# Ala-Pro-Lys

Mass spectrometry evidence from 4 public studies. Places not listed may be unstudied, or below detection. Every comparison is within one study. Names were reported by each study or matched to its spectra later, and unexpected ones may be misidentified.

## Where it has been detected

• jejunum lumen (Homo sapiens) | 1 study
• small intestinal content (Mus musculus) | 1 study
• cultured cells (Pseudomonas aeruginosa) | 1 study
• small intestine lumen (microbial community with Homo sapiens) | 1 study
• stool (microbial community with Homo sapiens) | 1 study